## Sus scrofa OGDHL (Oxoglutarate dehydrogenase like) [F1SDW6]

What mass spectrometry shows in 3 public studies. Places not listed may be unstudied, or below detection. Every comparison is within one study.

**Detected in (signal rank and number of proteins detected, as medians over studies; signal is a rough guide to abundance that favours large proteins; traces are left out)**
caudate nucleus	no. 340 of 5100 (1 study)
cerebral cortex	no. 340 of 4600 (1 study)
stomach pylorus	no. 490 of 3000 (1 study)
cecum	no. 600 of 3500 (1 study)
duodenum	no. 620 of 3500 (1 study)
distal colon	no. 600 of 3200 (1 study)
ileum	no. 680 of 3300 (1 study)
jejunum	no. 1500 of 3500 (1 study)
pituitary gland	no. 2600 of 6400 (1 study)
stomach fundus	no. 1600 of 2400 (1 study)
proximal colon	no. 2100 of 3500 (1 study)